DnaJ (Hsp40) homolog, subfamily B, member 12 (Dnajb12) in Rattus norvegicus [F7F4L4]

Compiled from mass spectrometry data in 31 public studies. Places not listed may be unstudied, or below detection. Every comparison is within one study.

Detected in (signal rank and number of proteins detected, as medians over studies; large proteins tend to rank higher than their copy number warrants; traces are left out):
  kidney tubules: #1800 of 5900 (1 study)
  NR8383 cells: #2100 of 6000 (1 study)
  liver: #1900 of 4200 (4 studies, 1500 to 2000)
  glomerulus: #2400 of 6200 (1 study)
  Sertoli cells: #2100 of 4400 (1 study)
  kidney: #2900 of 7300 (3 studies, 480 to 3600)
  heart left ventricle: #2000 of 3400 (1 study)
  cardiomyocytes: #2300 of 4700 (2 studies, 2100 to 2600)
  left ventricle: #2600 of 5400 (1 study)
  frontal cortex: #3000 of 6700 (1 study)
  primitive heart tube: #3100 of 7100 (1 study)
  INS-1 cells: #2600 of 5000 (1 study)
  INS-1E cells: #3700 of 10000 (1 study)
  cultured neuronal cells: #2900 of 6300 (1 study)
  heart: #3100 of 6500 (2 studies, 2800 to 3400)
  heart primordium: #3300 of 7200 (1 study)
  prostate: #2400 of 3900 (1 study)
  PC12 cells: #2400 of 3600 (1 study)
  right atrium: #3000 of 5700 (1 study)
  left atrium: #3000 of 5600 (1 study)
  submandibular gland: #2800 of 4700 (1 study)
  hippocampus: #3600 of 7300 (2 studies, 3400 to 3700)
  neurointermediate lobe of pituitary: #3800 of 7400 (2 studies, 3500 to 4000)
  right ventricle: #3200 of 5300 (1 study)
  spinal cord: #3900 of 6900 (2 studies, 3800 to 4000)
  bone marrow mesenchymal stromal cells: #4600 of 7300 (1 study)

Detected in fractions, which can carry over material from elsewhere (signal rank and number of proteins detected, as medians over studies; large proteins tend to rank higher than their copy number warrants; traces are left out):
  INS-1E cells, membranes: #1700 of 9300 (1 study)

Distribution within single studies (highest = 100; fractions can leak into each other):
  fractions of INS-1E cells: membranes 100, whole 37, nucleus 19, cytoplasm 3

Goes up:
  colonic epithelial cells isolated from male Wistar Munich rats; bile acid diet (1% w/w, 10 days) vs control diet: 1.3× (n=5)

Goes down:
  rat INS-1E insulinoma cells; thapsigargin 200 nM (16 h) vs untreated: 2× (n=2)
  rat INS-1E insulinoma cells; thapsigargin 200 nM (24 h) vs untreated: 2.4× (n=2)

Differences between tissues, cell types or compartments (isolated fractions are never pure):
  Rattus norvegicus INS-1E cells; cytoplasm vs total lysate: 14× lower (n=3)
  Rattus norvegicus INS-1E cells; membrane fraction vs total lysate: 2.2× higher (n=3)
  Rattus norvegicus INS-1E cells; nucleus vs total lysate: 2× lower (n=3)